== Chitinase-like protein Idgf4 isoform X2 (LOC413324), Apis mellifera ==

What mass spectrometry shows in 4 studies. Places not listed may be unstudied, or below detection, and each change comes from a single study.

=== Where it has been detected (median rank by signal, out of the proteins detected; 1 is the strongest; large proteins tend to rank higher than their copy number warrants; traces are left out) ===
- sperm	no. 38 of 3400 (1 study)
- venom	no. 35 of 260 (2 studies, 25 to 45)
- whole body	no. 240 of 1700 (1 study)